# PARVB (Beta-parvin) in Homo sapiens [Q9HBI1] (entries 1 to 185 of 371)

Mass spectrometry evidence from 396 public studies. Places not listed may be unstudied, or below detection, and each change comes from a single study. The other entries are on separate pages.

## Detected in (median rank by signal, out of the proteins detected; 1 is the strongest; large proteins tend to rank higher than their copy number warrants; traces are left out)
blood platelets | #44 of 2600 (4 studies, 42 to 110)
platelets | #53 of 3100 (7 studies, 28 to 490)
K029A cells | #420 of 6600 (1 study)
occipital artery | #360 of 4200 (1 study)
vertebra bone marrow | #420 of 5400 (1 study)
thrombus | #270 of 1800 (2 studies, 220 to 310)
cerebral thrombus | #160 of 530 (1 study)
seminal vesicle | #310 of 1800 (1 study)
leukocytes | #210 of 880 (1 study)
peripheral blood mononuclear cells | #620 of 6300 (3 studies, 87 to 720)
vertebral bone marrow | #240 of 760 (1 study)
mural thrombus | #370 of 1700 (1 study)
appendix | #440 of 2000 (1 study)
skull bone marrow | #670 of 4300 (1 study)
temporal artery | #720 of 4200 (1 study)
pelvis | #840 of 5400 (1 study)
germinal vesicle oocytes | #880 of 6000 (1 study)
2-cell embryo | #970 of 6100 (1 study)
blood plasma | #440 of 1100 (2 studies, 430 to 440)
pelvis bone marrow | #970 of 5500 (1 study)
ovary | #630 of 2300 (1 study)
myocardium | #1000 of 6000 (1 study)
BT40 cells | #940 of 4600 (1 study)
bone marrow plasma cells | #1100 of 5900 (1 study)
skin mast cells | #760 of 2900 (1 study)
muscle-tendon tissue | #820 of 3000 (1 study)
pheochromocytoma cells | #910 of 3600 (1 study)
left ventricle myocardium | #840 of 2700 (2 studies, 520 to 1100)
vertebra | #1200 of 5700 (1 study)
adipose tissue mast cells | #880 of 3000 (1 study)
subcutaneous adipose tissue | #1100 of 4800 (2 studies, 740 to 1500)
adrenal medulla | #860 of 2400 (1 study)
skull | #1300 of 5100 (1 study)
blood | #1100 of 3400 (1 study)
right ventricle myocardium | #1000 of 2600 (1 study)
blastocyst | #1500 of 5800 (1 study)
SET-2 cells | #1600 of 5900 (1 study)
type 2 skeletal muscle fibers | #900 of 1900 (1 study)
CD34+ bone marrow cells | #1400 of 4100 (1 study)
skeletal muscle | #1200 of 2700 (11 studies, middle half 920 to 1300)
OCI-Ly1 cells | #2000 of 7900 (1 study)
heart left ventricle | #1900 of 6800 (2 studies, 1600 to 2100)
HEL92.1.7 cells | #1800 of 5800 (1 study)
left ventricle | #1700 of 5000 (3 studies, 1400 to 3100)
type 1 skeletal muscle fibers | #1000 of 1900 (1 study)
skin-derived mast cells | #1500 of 4100 (1 study)
CD4+CCR6+ T cells | #1700 of 5000 (1 study)
prostate | #1200 of 2500 (1 study)
bone marrow reticulocytes | #1000 of 1700 (1 study)
umbilical vein endothelial cells | #1900 of 5900 (3 studies, 1800 to 3000)
microglia | #2200 of 7200 (1 study)
dermal lymphatic endothelial cells | #1800 of 4600 (1 study)
EA.hy926 cells | #2300 of 7900 (2 studies, 2000 to 2700)
soleus muscle | #1800 of 4700 (2 studies, 1200 to 2400)
TIG-3 cells | #2200 of 6700 (1 study)
HAP1 cells | #2300 of 7100 (9 studies, middle half 2000 to 2600)
intermediate monocytes | #1700 of 4100 (1 study)
skeletal muscle fibers | #1400 of 2600 (2 studies, 940 to 1800)
interventricular septum | #2000 of 5400 (1 study)
head and neck squamous cell carcinoma tumor | #2600 of 9200 (1 study)
QH cells | #1600 of 3500 (1 study)
1BR3-hTERT cells | #2400 of 7400 (1 study)
MEG-01 cells | #2400 of 7400 (1 study)
blood outgrowth endothelial cells | #2600 of 8300 (1 study)
HEL cells | #2100 of 5500 (1 study)
dermal microvascular endothelial cells | #2400 of 6700 (2 studies, 2200 to 2600)
lung tumor | #2400 of 6800 (2 studies)
KM12C cells | #2500 of 6800 (1 study)
lymphoma cell lines | #2900 of 9100 (1 study)
bone marrow mesenchymal stem cells | #2500 of 7100 (1 study)
lung endothelial cells | #2800 of 8500 (1 study)
heart | #2000 of 4300 (2 studies, 1700 to 2300)
SD-1 cells | #2300 of 5700 (1 study)
451Lu cells | #1900 of 4000 (1 study)
lung microvascular endothelial cells | #2100 of 4600 (1 study)
monocyte-derived macrophages | #2000 of 4300 (7 studies, 820 to 3100)
1321N1 cells | #3300 of 11000 (1 study)
U-87 MG cells | #2800 of 7900 (2 studies, 1500 to 4000)
Panc-1 cells | #2600 of 6800 (4 studies, 850 to 4700)
liver | #2400 of 5600 (7 studies, 1300 to 2800)
liver endothelial cells | #2900 of 8400 (1 study)
cardiac endothelial cells | #2900 of 8400 (1 study)
pancreatic β-like cell spheroids | #1600 of 2400 (1 study)
stem cell-derived islets | #2200 of 4700 (1 study)
sonicate fluid | #1700 of 2700 (1 study)
peripheral blood leukocytes | #2100 of 4100 (1 study)
blood neutrophils | #1800 of 3100 (3 studies, 1100 to 2600)
placenta barrier model | #2700 of 7000 (1 study)
placenta | #1700 of 2500 (1 study)
SK-MEL-147 cells | #2900 of 8000 (1 study)
dermal fibroblasts | #2500 of 5800 (4 studies, 1700 to 3200)
brain endothelial cells | #3100 of 8500 (1 study)
Caco-2 cells | #2300 of 4800 (2 studies, 1300 to 3400)
hematopoietic stem cells | #2000 of 3500 (1 study)
MUTZ-3 cells | #2200 of 4200 (1 study)
endothelial cells | #2200 of 4300 (1 study)
kidney endothelial cells | #3100 of 8500 (1 study)
occipital cortex | #2100 of 3800 (1 study)
SK-MEL-239 cells | #2400 of 4700 (1 study)
SUM159PT cells | #2700 of 6000 (4 studies, 1800 to 4100)
HFFF2 cells | #2900 of 6700 (1 study)
UT-7 cells | #2700 of 5900 (1 study)
aortic endothelial cells | #3300 of 8600 (1 study)
carotid atherosclerotic plaque | #2400 of 4400 (1 study)
liver sinusoidal endothelial cells | #3000 of 6800 (1 study)
HPNE cells | #2500 of 4900 (1 study)
A-498 cells | #3100 of 7400 (1 study)
pancreatic islets | #3000 of 6900 (1 study)
brain microvascular endothelial cells | #2900 of 6300 (2 studies, 2800 to 3000)
colon | #2500 of 4600 (2 studies, 310 to 4700)
HUVEC | #3000 of 6500 (5 studies, 1700 to 3900)
exocrine pancreas | #3000 of 6700 (1 study)
NB1 cells | #3400 of 8300 (2 studies, 2600 to 4300)
mature monocyte-derived dendritic cells (Homo sapiens with human herpesvirus 1) | #2300 of 3800 (1 study)
Hs 578T cells | #2800 of 5600 (2 studies, 2500 to 3200)
OE33 cells | #2600 of 4600 (2 studies, 2400 to 2800)
mature monocyte-derived dendritic cells | #2400 of 3800 (1 study)
K562 cells | #3200 of 7000 (15 studies, middle half 2400 to 4100)
LNCaP cells | #3400 of 7400 (2 studies, 3000 to 3800)
thoracic aorta | #3300 of 6800 (1 study)
right atrial appendage | #2500 of 3900 (1 study)
cardiac fibroblasts | #2500 of 3900 (1 study)
BJ-5ta cells | #3200 of 6400 (1 study)
HT-1080 cells | #3200 of 6600 (4 studies, 2600 to 5000)
HEK293T cells (Homo sapiens with Severe acute respiratory syndrome coronavirus 2) | #2900 of 5200 (1 study)
LNCaP AI cells | #3300 of 6700 (1 study)
trophectoderm-like cells | #3700 of 8600 (1 study)
femoral artery | #2400 of 3600 (1 study)
endometrium | #2500 of 4000 (1 study)
KBM-7 cells | #3500 of 7500 (1 study)
cancer-associated fibroblasts | #3300 of 6400 (1 study)
THP-1 macrophages | #3400 of 7100 (1 study)
endothelial colony forming cells | #3700 of 8300 (1 study)
peripheral blood leukemia cells | #3100 of 5600 (3 studies, 1600 to 3700)
lung | #3900 of 8800 (3 studies, 2200 to 4900)
AML blasts | #3000 of 5000 (1 study)
NBL-S cells | #2600 of 3900 (1 study)
RKO cells | #3600 of 7200 (2 studies, 2900 to 4300)
Kasumi-1 cells | #3000 of 5000 (2 studies, 2500 to 3500)
pleura | #3200 of 5500 (1 study)
bile duct | #2900 of 4600 (1 study)
monocyte-derived mature dendritic cells | #2600 of 3900 (1 study)
HUVEC-CS cells | #3300 of 5900 (1 study)
adrenal gland | #3600 of 6900 (2 studies, 3200 to 3900)
iPSC-derived macrophages | #2900 of 4500 (4 studies, 1600 to 4400)
lentoid bodies | #4000 of 8700 (1 study)
DKFZ-BT40 cells | #3200 of 5600 (1 study)
HEK293T cells | #3800 of 7600 (13 studies, middle half 2900 to 4300)
osteosarcoma cells | #3600 of 7100 (1 study)
monocyte-derived mature dendritic cells (Homo sapiens with Human alphaherpesvirus 1) | #2700 of 3900 (1 study)
mesenchymal stem cells | #3500 of 6300 (1 study)
KM12SM cells | #3600 of 6700 (1 study)
prostate cancer cells | #4300 of 9600 (1 study)
brain | #3100 of 5100 (2 studies, 2600 to 3600)
SW620 cells | #3600 of 6800 (3 studies, 2200 to 4500)
kidney | #3500 of 6400 (1 study)
tumor pericytes | #3300 of 5600 (1 study)
myotubes | #3100 of 4800 (1 study)
DU145 cells | #3500 of 6200 (2 studies, 2900 to 4100)
HFFF2 cells (Homo sapiens with Human betaherpesvirus 5) | #3700 of 6800 (1 study)
MNT-1 cells | #3400 of 5800 (2 studies, 2100 to 4700)
kidney tubular epithelial cells | #4300 of 9200 (1 study)
fibroblasts (Homo sapiens with Murine respirovirus) | #3800 of 7300 (1 study)
cancer cell lines | #3700 of 6900 (2 studies, 3600 to 3900)
THP-1 macrophages (Homo sapiens with Vaccinia virus) | #3800 of 7200 (1 study)
ARPE-19 cells | #3600 of 6600 (2 studies, 2100 to 5200)
urinary bladder | #3000 of 4600 (1 study)
fibroblasts | #3800 of 7000 (2 studies)
ME-1 cells | #3400 of 5800 (1 study)
PC-3 cells | #4000 of 7600 (3 studies, 3400 to 4800)
osteoblasts | #3800 of 7100 (1 study)
SH-SY5Y cells | #4300 of 8900 (6 studies, 3300 to 6300)
iPSC-derived microglia | #3700 of 6500 (1 study)
SW480 cells | #4200 of 8200 (4 studies, 2300 to 4300)
foreskin fibroblasts | #3900 of 7200 (1 study)
HL-60 cells | #3400 of 5500 (4 studies, 1600 to 3600)
left atrium | #3400 of 5300 (1 study)
RC-K8 cells | #4100 of 7800 (1 study)
A549-ACE2 cells (Homo sapiens with Severe acute respiratory syndrome-related coronavirus) | #3500 of 5700 (1 study)
pancreas | #3700 of 6400 (2 studies, 3500 to 3900)
U-937 cells | #3200 of 4800 (2 studies, 2600 to 3900)
SKM-1 cells | #3600 of 6000 (1 study)
colorectal tumor | #4200 of 8000 (2 studies, 2000 to 6400)
A549 cells | #4200 of 7900 (11 studies, middle half 2900 to 4900)
SW1990 cells | #3900 of 7000 (1 study)